# Os08g0366000 (phosphoenolpyruvate carboxylase), Oryza sativa

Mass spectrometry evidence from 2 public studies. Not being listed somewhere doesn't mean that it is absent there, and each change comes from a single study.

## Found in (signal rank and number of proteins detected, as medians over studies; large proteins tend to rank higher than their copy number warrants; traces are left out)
  shoot — #180 of 4300 (1 study)
  shoot (Oryza sativa with Rhizoctonia solani) — #180 of 4300 (1 study)
  leaf (Oryza sativa with Schizotetranychus oryzae) — #170 of 510 (1 study)

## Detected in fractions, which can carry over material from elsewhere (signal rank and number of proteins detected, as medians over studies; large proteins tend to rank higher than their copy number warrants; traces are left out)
  shoot, extracellular vesicles — #240 of 3900 (1 study)
  shoot, extracellular vesicles (Oryza sativa with Rhizoctonia solani) — #260 of 3300 (1 study)